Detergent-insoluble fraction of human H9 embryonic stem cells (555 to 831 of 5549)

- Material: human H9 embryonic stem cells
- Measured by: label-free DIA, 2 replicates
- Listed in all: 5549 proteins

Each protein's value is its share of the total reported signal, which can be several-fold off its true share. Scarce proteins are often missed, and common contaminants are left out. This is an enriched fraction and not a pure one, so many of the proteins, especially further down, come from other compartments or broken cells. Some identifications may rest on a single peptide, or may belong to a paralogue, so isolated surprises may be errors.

- QKI (KH domain-containing RNA-binding protein QKI); 0.024%, annotated in: nucleus and cytoplasm
- HYOU1 (Hypoxia up-regulated protein 1); 0.024%, annotated in: endoplasmic reticulum
- FKBP3 (Peptidyl-prolyl cis-trans isomerase FKBP3); 0.024%, annotated in: nucleus
- EIF4A2 (Eukaryotic initiation factor 4A-II); 0.024%
- RCC2 (Protein RCC2); 0.024%, annotated in: nucleus and nucleolus
- PAFAH1B3 (Platelet-activating factor acetylhydrolase IB subunit alpha1); 0.024%, annotated in: cytoplasm
- NID1 (Nidogen-1); 0.024%, annotated in: secreted and extracellular space
- SSBP1 (Single-stranded DNA-binding protein, mitochondrial); 0.024%, annotated in: mitochondrion
- FSCN1 (Fascin); 0.024%, annotated in: cytoplasm and cytosol
- RFC1 (Replication factor C subunit 1); 0.024%, annotated in: nucleus
- RPA1 (Replication protein A 70 kDa DNA-binding subunit); 0.024%, annotated in: nucleus and pml body
- KRI1 (Protein KRI1 homolog); 0.024%
- EIF2S2 (Eukaryotic translation initiation factor 2 subunit 2); 0.024%, annotated in: cytoplasm and cytosol
- SNRPA1 (U2 small nuclear ribonucleoprotein A'); 0.024%, annotated in: nucleus
- AKR1A1 (Aldo-keto reductase family 1 member A1); 0.024%, annotated in: cytoplasm and cytosol
- NOC3L (Nucleolar complex protein 3 homolog); 0.024%, annotated in: nucleus and nucleolus
- HSPA6 (Heat shock 70 kDa protein 6); 0.024%
- CBX1 (Chromobox protein homolog 1); 0.024%, annotated in: nucleus
- GTF2I (General transcription factor II-I); 0.024%, annotated in: cytoplasm and nucleus
- POLR1G (DNA-directed RNA polymerase I subunit RPA34); 0.024%, annotated in: nucleus and nucleolus
- MBD3 (Methyl-CpG-binding domain protein 3); 0.023%, annotated in: nucleus and chromosome
- COX6C (Cytochrome c oxidase subunit 6C); 0.023%, annotated in: mitochondrion
- COL18A1 (Collagen alpha-1(XVIII) chain); 0.023%, annotated in: secreted and extracellular space
- VPS4B (Vacuolar protein sorting-associated protein 4B); 0.023%, annotated in: late endosome membrane
- HADHB (Trifunctional enzyme subunit beta, mitochondrial); 0.023%, annotated in: mitochondrion and endoplasmic reticulum
- CPSF7 (Cleavage and polyadenylation specificity factor subunit 7); 0.023%, annotated in: nucleus and cytoplasm
- U2AF2 (Splicing factor U2AF 65 kDa subunit); 0.023%, annotated in: nucleus
- TIAL1 (Nucleolysin TIAR); 0.023%, annotated in: nucleus and cytoplasm
- PRR36 (Proline-rich protein 36); 0.023%
- TEX10 (Testis-expressed protein 10); 0.023%, annotated in: nucleus and nucleoplasm
- LAMA1 (Laminin subunit alpha-1); 0.023%, annotated in: secreted and extracellular space
- TRIM24 (Transcription intermediary factor 1-alpha); 0.023%, annotated in: nucleus and cytoplasm
- NSUN2 (RNA cytosine C(5)-methyltransferase NSUN2); 0.023%, annotated in: nucleus and nucleolus
- HINT1 (Adenosine 5'-monophosphoramidase HINT1); 0.023%, annotated in: cytoplasm and nucleus
- MSH6 (DNA mismatch repair protein Msh6); 0.023%, annotated in: nucleus and chromosome
- NUP50 (Nuclear pore complex protein Nup50); 0.023%, annotated in: nucleus and nuclear pore complex
- TUT4 (Terminal uridylyltransferase 4); 0.023%, annotated in: nucleus and cytoplasm
- RUVBL1 (RuvB-like 1); 0.023%, annotated in: nucleus and nucleoplasm
- HDGFL3 (Hepatoma-derived growth factor-related protein 3); 0.023%, annotated in: nucleus
- WDR43 (WD repeat-containing protein 43); 0.023%, annotated in: nucleus and nucleolus
- PSMD6 (26S proteasome non-ATPase regulatory subunit 6); 0.023%
- PDIA4 (Protein disulfide-isomerase A4); 0.023%, annotated in: endoplasmic reticulum and melanosome
- NSA2 (Ribosome biogenesis protein NSA2 homolog); 0.023%, annotated in: nucleus and nucleolus
- STAU1 (Double-stranded RNA-binding protein Staufen homolog 1); 0.023%, annotated in: cytoplasm and rough endoplasmic reticulum
- CECR2 (Chromatin remodeling regulator CECR2); 0.022%, annotated in: nucleus
- CSRP2 (Cysteine and glycine-rich protein 2); 0.022%, annotated in: nucleus
- TCERG1 (Transcription elongation regulator 1); 0.022%, annotated in: nucleus
- SERBP1 (SERPINE1 mRNA-binding protein 1); 0.022%, annotated in: cytoplasm and nucleus
- ERLIN2 (Erlin-2); 0.022%, annotated in: endoplasmic reticulum
- PHB1 (Prohibitin 1); 0.022%, annotated in: mitochondrion and nucleus
- CTNNA1 (Catenin alpha-1); 0.022%, annotated in: cytoplasm and cytoskeleton
- SF3B3 (Splicing factor 3B subunit 3); 0.022%, annotated in: nucleus
- AHCTF1 (Protein ELYS); 0.022%, annotated in: cytoplasm and nucleus
- CTDSPL2 (CTD small phosphatase-like protein 2); 0.022%
- UBL5 (Ubiquitin-like protein 5); 0.022%, annotated in: cytoplasm and nucleus
- HCFC1 (Host cell factor 1); 0.022%, annotated in: cytoplasm and nucleus
- GARS1 (Glycine--tRNA ligase); 0.022%, annotated in: cytoplasm and cell projection
- GLG1 (Golgi apparatus protein 1); 0.022%, annotated in: Golgi and cytoplasm
- RBBP7 (Histone-binding protein RBBP7); 0.022%, annotated in: nucleus
- LEMD2 (LEM domain-containing protein 2); 0.022%, annotated in: nucleus and cytoplasm
- PPIL1 (Peptidyl-prolyl cis-trans isomerase-like 1); 0.022%, annotated in: nucleus
- FIP1L1 (Pre-mRNA 3'-end-processing factor FIP1); 0.021%, annotated in: nucleus
- CSTF2 (Cleavage stimulation factor subunit 2); 0.021%, annotated in: nucleus
- EIF5 (Eukaryotic translation initiation factor 5); 0.021%, annotated in: cytoplasm
- ARID1A (AT-rich interactive domain-containing protein 1A); 0.021%, annotated in: nucleus
- MCM7 (DNA replication licensing factor MCM7); 0.021%, annotated in: nucleus and chromosome
- HDGFL2 (Hepatoma-derived growth factor-related protein 2); 0.021%, annotated in: nucleus and cytoplasm
- PRPF8 (Pre-mRNA-processing-splicing factor 8); 0.021%, annotated in: nucleus
- GRSF1 (G-rich sequence factor 1); 0.021%, annotated in: mitochondrion and cytoplasm
- ASNS (Asparagine synthetase [glutamine-hydrolyzing]); 0.021%
- SEPTIN2 (Septin-2); 0.021%, annotated in: cytoplasm and cytoskeleton
- CETN2 (Centrin-2); 0.021%, annotated in: cytoplasm and cytoskeleton
- EFTUD2 (116 kDa U5 small nuclear ribonucleoprotein component); 0.021%, annotated in: nucleus
- MEX3A (RNA-binding protein MEX3A); 0.021%, annotated in: cytoplasm and nucleus
- SSB (Lupus La protein); 0.021%, annotated in: nucleus
- SRSF8 (Serine/arginine-rich splicing factor 8); 0.021%, annotated in: nucleus
- MDC1 (Mediator of DNA damage checkpoint protein 1); 0.021%, annotated in: nucleus and chromosome
- ARMC6 (Armadillo repeat-containing protein 6); 0.021%
- WBP11 (WW domain-binding protein 11); 0.021%, annotated in: nucleus and cytoplasm
- JUP (Junction plakoglobin); 0.021%, annotated in: cell junction and adherens junction
- CCT6B (T-complex protein 1 subunit zeta-2); 0.021%, annotated in: cytoplasm
- TRIM71 (E3 ubiquitin-protein ligase TRIM71); 0.021%, annotated in: cytoplasm and p-body
- BSG (Basigin); 0.021%, annotated in: melanosome and cell membrane
- SMNDC1 (Survival of motor neuron-related-splicing factor 30); 0.021%, annotated in: nucleus and cajal body
- NOL6 (Nucleolar protein 6); 0.021%, annotated in: nucleus and nucleolus
- UTP20 (Small subunit processome component 20 homolog); 0.021%, annotated in: nucleus and nucleolus
- ZNF207 (BUB3-interacting and GLEBS motif-containing protein ZNF207); 0.021%, annotated in: nucleus and chromosome
- RNF2 (E3 ubiquitin-protein ligase RING2); 0.021%, annotated in: nucleus and cytoplasm
- VAT1 (Synaptic vesicle membrane protein VAT-1 homolog); 0.021%, annotated in: cytoplasm and mitochondrion
- PPP1R12A (Protein phosphatase 1 regulatory subunit 12A); 0.021%, annotated in: cytoplasm and cytoskeleton
- IMP3 (U3 small nucleolar ribonucleoprotein protein IMP3); 0.02%, annotated in: nucleus and nucleolus
- RIF1 (Telomere-associated protein RIF1); 0.02%, annotated in: nucleus and chromosome
- NUDT21 (Cleavage and polyadenylation specificity factor subunit 5); 0.02%, annotated in: nucleus and cytoplasm
- CIRBP (Cold-inducible RNA-binding protein); 0.02%, annotated in: nucleus and nucleoplasm
- SMC3 (Structural maintenance of chromosomes protein 3); 0.02%, annotated in: nucleus and chromosome
- LSM4 (U6 snRNA-associated Sm-like protein LSm4); 0.02%, annotated in: nucleus
- PPIF (Peptidyl-prolyl cis-trans isomerase F, mitochondrial); 0.02%, annotated in: mitochondrion
- GPATCH4 (G patch domain-containing protein 4); 0.02%
- HMGN1 (Non-histone chromosomal protein HMG-14); 0.02%, annotated in: nucleus and cytoplasm
- PA2G4 (Proliferation-associated protein 2G4); 0.02%, annotated in: cytoplasm and nucleus
- BRAF (Serine/threonine-protein kinase B-raf); 0.02%, annotated in: nucleus and cytoplasm
- BYSL (Bystin); 0.02%, annotated in: cytoplasm and nucleus
- ZFR (Zinc finger RNA-binding protein); 0.02%, annotated in: nucleus and cytoplasm
- HSPA1A/HSPA1B (Heat shock 70 kDa protein 1A); 0.02%, annotated in: cytoplasm and nucleus
- CWC15 (Spliceosome-associated protein CWC15 homolog); 0.02%, annotated in: nucleus
- PUM3 (Pumilio homolog 3); 0.02%, annotated in: nucleus and nucleolus
- CDC42 (Cell division control protein 42 homolog); 0.02%, annotated in: cell membrane and cytoplasm
- CSNK2B (Casein kinase II subunit beta); 0.02%, annotated in: nucleus
- EEF1B2 (Elongation factor 1-beta); 0.02%
- ZC3H14 (Zinc finger CCCH domain-containing protein 14); 0.02%, annotated in: nucleus and cytoplasm
- COX7A2 (Cytochrome c oxidase subunit 7A2, mitochondrial); 0.02%, annotated in: mitochondrion
- PLS3 (Plastin-3); 0.02%, annotated in: cytoplasm
- MAP4 (Microtubule-associated protein 4); 0.02%, annotated in: cytoplasm and cytoskeleton
- STK26 (Serine/threonine-protein kinase 26); 0.02%, annotated in: cytoplasm and Golgi
- NOC2L (Nucleolar complex protein 2 homolog); 0.02%, annotated in: nucleus and nucleoplasm
- PDLIM1 (PDZ and LIM domain protein 1); 0.02%, annotated in: cytoplasm and cytoskeleton
- NUMA1 (Nuclear mitotic apparatus protein 1); 0.02%, annotated in: nucleus and nucleoplasm
- CCT4 (T-complex protein 1 subunit delta); 0.02%, annotated in: cytoplasm and melanosome
- CREB1 (Cyclic AMP-responsive element-binding protein 1); 0.02%, annotated in: nucleus
- STOML2 (Stomatin-like protein 2, mitochondrial); 0.02%, annotated in: cell membrane and mitochondrion
- NPM3 (Nucleoplasmin-3); 0.02%, annotated in: nucleus and nucleolus
- DDX23 (Probable ATP-dependent RNA helicase DDX23); 0.02%, annotated in: nucleus and chromosome
- MTA1 (Metastasis-associated protein MTA1); 0.02%, annotated in: nucleus and cytoplasm
- BRD3 (Bromodomain-containing protein 3); 0.02%, annotated in: nucleus and chromosome
- DNAJA1 (DnaJ homolog subfamily A member 1); 0.02%, annotated in: membrane and cytoplasm
- EIF4B (Eukaryotic translation initiation factor 4B); 0.019%
- ACAT1 (Acetyl-CoA acetyltransferase, mitochondrial); 0.019%, annotated in: mitochondrion
- BCAS2 (Pre-mRNA-splicing factor SPF27); 0.019%, annotated in: nucleus and nucleolus
- SNRPA (U1 small nuclear ribonucleoprotein A); 0.019%, annotated in: nucleus
- PSMC6 (26S proteasome regulatory subunit 10B); 0.019%, annotated in: cytoplasm and nucleus
- CCT7 (T-complex protein 1 subunit eta); 0.019%, annotated in: cytoplasm
- EEF1G (Elongation factor 1-gamma); 0.019%
- LARS1 (Leucine--tRNA ligase, cytoplasmic); 0.019%, annotated in: cytoplasm
- IDH1 (Isocitrate dehydrogenase [NADP] cytoplasmic); 0.019%, annotated in: cytoplasm and cytosol
- SMARCD1 (SWI/SNF-related matrix-associated actin-dependent regulator of chromatin subfamily D member 1); 0.019%, annotated in: nucleus
- RPS21 (Small ribosomal subunit protein eS21); 0.019%, annotated in: cytoplasm and cytosol
- SRRM1 (Serine/arginine repetitive matrix protein 1); 0.019%, annotated in: nucleus
- CHCHD3 (MICOS complex subunit MIC19); 0.019%, annotated in: mitochondrion and cytoplasm
- PPP1CC (Serine/threonine-protein phosphatase PP1-gamma catalytic subunit); 0.019%, annotated in: cytoplasm and nucleus
- MYL9 (Myosin regulatory light polypeptide 9); 0.019%, annotated in: cytoplasm and cytoskeleton
- EHMT1 (Histone-lysine N-methyltransferase EHMT1); 0.019%, annotated in: nucleus and chromosome
- CAD (Multifunctional protein CAD); 0.019%, annotated in: cytoplasm and nucleus
- MRPS28 (Small ribosomal subunit protein bS1m); 0.019%, annotated in: mitochondrion
- KRR1 (KRR1 small subunit processome component homolog); 0.019%, annotated in: nucleus and nucleolus
- TNPO1 (Transportin-1); 0.019%, annotated in: cytoplasm and nucleus
- RSF1 (Remodeling and spacing factor 1); 0.019%, annotated in: nucleus
- PHB2 (Prohibitin-2); 0.019%, annotated in: mitochondrion and cytoplasm
- OCIAD1 (OCIA domain-containing protein 1); 0.019%, annotated in: endosome
- UBAP2L (Ubiquitin-associated protein 2-like); 0.019%, annotated in: nucleus and chromosome
- CHERP (Calcium homeostasis endoplasmic reticulum protein); 0.019%, annotated in: cytoplasm and perinuclear region
- ADNP (Activity-dependent neuroprotector homeobox protein); 0.019%, annotated in: nucleus and chromosome
- PRPF19 (Pre-mRNA-processing factor 19); 0.019%, annotated in: nucleus and nucleoplasm
- EMD (Emerin); 0.019%, annotated in: nucleus
- PPP1CB (Serine/threonine-protein phosphatase PP1-beta catalytic subunit); 0.019%, annotated in: cytoplasm and nucleus
- SNRPD1 (Small nuclear ribonucleoprotein Sm D1); 0.019%, annotated in: cytoplasm and cytosol
- CTSD (Cathepsin D); 0.018%, annotated in: lysosome and melanosome
- U2AF1 (Splicing factor U2AF 35 kDa subunit); 0.018%, annotated in: nucleus
- CLU (Clusterin); 0.018%, annotated in: secreted and cytoplasm
- GMPS (GMP synthase [glutamine-hydrolyzing]); 0.018%, annotated in: cytoplasm and cytosol
- ETFB (Electron transfer flavoprotein subunit beta); 0.018%, annotated in: mitochondrion
- FCF1 (rRNA-processing protein FCF1 homolog); 0.018%, annotated in: nucleus and nucleolus
- PRDX5 (Peroxiredoxin-5, mitochondrial); 0.018%, annotated in: mitochondrion and cytoplasm
- SMARCA1 (SWI/SNF-related matrix-associated actin-dependent regulator of chromatin subfamily A member 1); 0.018%, annotated in: nucleus and chromosome
- MRPL50 (Large ribosomal subunit protein mL50); 0.018%, annotated in: mitochondrion
- CHD1 (Chromodomain-helicase-DNA-binding protein 1); 0.018%, annotated in: nucleus and cytoplasm
- CHD4 (Chromodomain-helicase-DNA-binding protein 4); 0.018%, annotated in: nucleus and cytoplasm
- ACTR2 (Actin-related protein 2); 0.018%, annotated in: cytoplasm and cytoskeleton
- DBI (Acyl-CoA-binding protein); 0.018%, annotated in: endoplasmic reticulum and Golgi
- ALDH18A1 (Delta-1-pyrroline-5-carboxylate synthase); 0.018%, annotated in: mitochondrion
- CTPS1 (CTP synthase 1); 0.018%, annotated in: cytoplasm and cytosol
- CMAS (N-acylneuraminate cytidylyltransferase); 0.018%, annotated in: nucleus
- STRBP (Spermatid perinuclear RNA-binding protein); 0.018%, annotated in: cytoplasm
- NFYB (Nuclear transcription factor Y subunit beta); 0.018%, annotated in: nucleus
- RPRD1A (Regulation of nuclear pre-mRNA domain-containing protein 1A); 0.018%, annotated in: nucleus
- VCP (Transitional endoplasmic reticulum ATPase); 0.018%, annotated in: cytoplasm and cytosol
- PHIP (PH-interacting protein); 0.018%, annotated in: nucleus
- USP39 (Ubiquitin carboxyl-terminal hydrolase 39); 0.018%, annotated in: nucleus
- CCDC137 (Coiled-coil domain-containing protein 137); 0.018%, annotated in: chromosome
- NVL (Nuclear valosin-containing protein-like); 0.018%, annotated in: nucleus and nucleoplasm
- ZNF532 (Zinc finger protein 532); 0.018%, annotated in: nucleus
- TBCA (Tubulin-specific chaperone A); 0.018%, annotated in: cytoplasm and cytoskeleton
- UBQLN4 (Ubiquilin-4); 0.018%, annotated in: nucleus and cytoplasm
- MCM4 (DNA replication licensing factor MCM4); 0.018%, annotated in: nucleus and chromosome
- TPR (Nucleoprotein TPR); 0.018%, annotated in: nucleus and nuclear pore complex
- PIAS4 (E3 SUMO-protein ligase PIAS4); 0.018%, annotated in: nucleus and pml body
- PSAP (Prosaposin); 0.018%, annotated in: lysosome and secreted
- ZNF638 (Zinc finger protein 638); 0.018%, annotated in: nucleus
- CFL1 (Cofilin-1); 0.018%, annotated in: nucleus and cytoplasm
- DDB1 (DNA damage-binding protein 1); 0.018%, annotated in: cytoplasm and nucleus
- RPL38 (Large ribosomal subunit protein eL38); 0.018%, annotated in: cytoplasm
- ELOF1 (Transcription elongation factor 1 homolog); 0.018%, annotated in: nucleus and chromosome
- RAE1 (mRNA export factor RAE1); 0.018%, annotated in: cytoplasm and nucleus
- FDFT1 (Squalene synthase); 0.018%, annotated in: endoplasmic reticulum
- VCL (Vinculin); 0.018%, annotated in: cell membrane and cell junction
- DDX42 (ATP-dependent RNA helicase DDX42); 0.017%, annotated in: cytoplasm and nucleus
- DPYSL2 (Dihydropyrimidinase-related protein 2); 0.017%, annotated in: cytoplasm and cytosol
- NOP53 (Ribosome biogenesis protein NOP53); 0.017%, annotated in: nucleus and nucleolus
- AGRN (Agrin); 0.017%, annotated in: secreted and extracellular space
- APRT (Adenine phosphoribosyltransferase); 0.017%, annotated in: cytoplasm
- BAZ2A (Bromodomain adjacent to zinc finger domain protein 2A); 0.017%, annotated in: nucleus and nucleolus
- DNMT1 (DNA (cytosine-5)-methyltransferase 1); 0.017%, annotated in: nucleus
- VARS1 (Valine--tRNA ligase); 0.017%
- CHAF1B (Chromatin assembly factor 1 subunit B); 0.017%, annotated in: nucleus and cytoplasm
- AARS1 (Alanine--tRNA ligase, cytoplasmic); 0.017%, annotated in: cytoplasm and nucleus
- SNRNP40 (U5 small nuclear ribonucleoprotein 40 kDa protein); 0.017%, annotated in: nucleus
- PSMD3 (26S proteasome non-ATPase regulatory subunit 3); 0.017%
- PRKCSH (Glucosidase 2 subunit beta); 0.017%, annotated in: endoplasmic reticulum
- ZC3H11A (Zinc finger CCCH domain-containing protein 11A); 0.017%, annotated in: nucleus
- IMPDH2 (Inosine-5'-monophosphate dehydrogenase 2); 0.017%, annotated in: cytoplasm and nucleus
- POP7 (Ribonuclease P protein subunit p20); 0.017%, annotated in: nucleus and nucleolus
- RCN2 (Reticulocalbin-2); 0.017%, annotated in: endoplasmic reticulum
- KIF2C (Kinesin-like protein KIF2C); 0.017%, annotated in: cytoplasm and cytoskeleton
- MTHFD2 (Bifunctional methylenetetrahydrofolate dehydrogenase/cyclohydrolase, mitochondrial); 0.017%, annotated in: mitochondrion
- DNAJC9 (DnaJ homolog subfamily C member 9); 0.017%, annotated in: nucleus and cytoplasm
- MAX (Protein max); 0.017%, annotated in: nucleus and cell projection
- MSN (Moesin); 0.017%, annotated in: cell membrane and cytoplasm
- EIF4G2 (Eukaryotic translation initiation factor 4 gamma 2); 0.017%
- FGFBP3 (Fibroblast growth factor-binding protein 3); 0.017%, annotated in: secreted
- MAZ (Myc-associated zinc finger protein); 0.017%, annotated in: nucleus
- NACA (Nascent polypeptide-associated complex subunit alpha, muscle-specific form); 0.017%, annotated in: cytoplasm and nucleus
- BRD4 (Bromodomain-containing protein 4); 0.017%, annotated in: nucleus and chromosome
- SART1 (U4/U6.U5 tri-snRNP-associated protein 1); 0.017%, annotated in: nucleus
- NAP1L4 (Nucleosome assembly protein 1-like 4); 0.017%, annotated in: nucleus and cytoplasm
- ENY2 (Transcription and mRNA export factor ENY2); 0.017%, annotated in: nucleus and nucleoplasm
- DUT (Deoxyuridine 5'-triphosphate nucleotidohydrolase, mitochondrial); 0.017%, annotated in: nucleus and mitochondrion
- SS18 (Protein SSXT); 0.017%, annotated in: nucleus
- EIF3D (Eukaryotic translation initiation factor 3 subunit D); 0.017%, annotated in: cytoplasm
- SEC61B (Protein transport protein Sec61 subunit beta); 0.017%, annotated in: endoplasmic reticulum
- CSNK2A1 (Casein kinase II subunit alpha); 0.017%, annotated in: nucleus
- U2SURP (U2 snRNP-associated SURP motif-containing protein); 0.017%, annotated in: nucleus
- EIF2S3 (Eukaryotic translation initiation factor 2 subunit 3); 0.017%, annotated in: cytoplasm and cytosol
- SF3A2 (Splicing factor 3A subunit 2); 0.017%, annotated in: nucleus
- TBL3 (Transducin beta-like protein 3); 0.017%, annotated in: nucleus and nucleolus
- CTNNB1 (Catenin beta-1); 0.016%, annotated in: cytoplasm and nucleus
- TMSB4X (Thymosin beta-4); 0.016%, annotated in: cytoplasm and cytoskeleton
- WARS1 (Tryptophan--tRNA ligase, cytoplasmic); 0.016%, annotated in: cytoplasm
- TFRC (Transferrin receptor protein 1); 0.016%, annotated in: cell membrane and melanosome
- ZC3HAV1 (Zinc finger CCCH-type antiviral protein 1); 0.016%, annotated in: cytoplasm and nucleus
- GNAI2 (Guanine nucleotide-binding protein G(i) subunit alpha-2); 0.016%, annotated in: cytoplasm and cytoskeleton
- DDX54 (ATP-dependent RNA helicase DDX54); 0.016%, annotated in: nucleus and nucleolus
- SP3 (Transcription factor Sp3); 0.016%, annotated in: nucleus and pml body
- RPL32 (Large ribosomal subunit protein eL32); 0.016%, annotated in: cytoplasm
- HINT2 (Adenosine 5'-monophosphoramidase HINT2); 0.016%, annotated in: mitochondrion
- HMG20A (High mobility group protein 20A); 0.016%, annotated in: nucleus
- ATP5PD (ATP synthase peripheral stalk subunit d, mitochondrial); 0.016%, annotated in: mitochondrion
- TCEA1 (Transcription elongation factor A protein 1); 0.016%, annotated in: nucleus
- ITGB1 (Integrin beta-1); 0.016%, annotated in: cell membrane and cell projection
- DSG2 (Desmoglein-2); 0.016%, annotated in: cell membrane and cell junction
- MCM3 (DNA replication licensing factor MCM3); 0.016%, annotated in: nucleus and chromosome
- EIF3C (Eukaryotic translation initiation factor 3 subunit C); 0.016%, annotated in: cytoplasm
- WIZ (Protein Wiz); 0.016%, annotated in: nucleus
- DLAT (Dihydrolipoyllysine-residue acetyltransferase component of pyruvate dehydrogenase complex, mitochondrial); 0.016%, annotated in: mitochondrion
- UQCRH (Cytochrome b-c1 complex subunit 6, mitochondrial); 0.016%, annotated in: mitochondrion
- PGRMC2 (Membrane-associated progesterone receptor component 2); 0.016%, annotated in: membrane and nucleus
- TOMM34 (Mitochondrial import receptor subunit TOM34); 0.016%, annotated in: cytoplasm and mitochondrion
- DDX1 (ATP-dependent RNA helicase DDX1); 0.016%, annotated in: nucleus and cytoplasm
- MYEF2 (Myelin expression factor 2); 0.016%, annotated in: nucleus
- SREK1 (Splicing regulatory glutamine/lysine-rich protein 1); 0.016%, annotated in: nucleus
- CMSS1 (Protein CMSS1); 0.016%
- PSMC3 (26S proteasome regulatory subunit 6A); 0.016%, annotated in: cytoplasm and nucleus
- SRSF11 (Serine/arginine-rich splicing factor 11); 0.016%, annotated in: nucleus
- POLR1C (DNA-directed RNA polymerases I and III subunit RPAC1); 0.016%, annotated in: nucleus and nucleolus
- SCD (Stearoyl-CoA desaturase); 0.016%, annotated in: endoplasmic reticulum
- LYPLA2 (Acyl-protein thioesterase 2); 0.016%, annotated in: cytoplasm
- METAP1 (Methionine aminopeptidase 1); 0.016%, annotated in: cytoplasm
- NHP2 (H/ACA ribonucleoprotein complex subunit 2); 0.016%, annotated in: nucleus and nucleolus
- ARID3A (AT-rich interactive domain-containing protein 3A); 0.016%, annotated in: nucleus and cytoplasm
- ATP5PO (ATP synthase peripheral stalk subunit OSCP, mitochondrial); 0.016%, annotated in: mitochondrion
- RRP36 (Ribosomal RNA processing protein 36 homolog); 0.016%, annotated in: nucleus and nucleolus
- NME1 (Nucleoside diphosphate kinase A); 0.016%, annotated in: cytoplasm and nucleus
- DYNLL1 (Dynein light chain 1, cytoplasmic); 0.016%, annotated in: cytoplasm and cytoskeleton
- ACTR1B (Beta-centractin); 0.016%, annotated in: cytoplasm and cytoskeleton
- ZNF462 (Zinc finger protein 462); 0.016%, annotated in: nucleus
- CALU (Calumenin); 0.016%, annotated in: endoplasmic reticulum and Golgi
- NUP214 (Nuclear pore complex protein Nup214); 0.015%, annotated in: nucleus and nuclear pore complex
- XPC (DNA repair protein complementing XP-C cells); 0.015%, annotated in: nucleus and chromosome
- CTNND1 (Catenin delta-1); 0.015%, annotated in: cell junction and adherens junction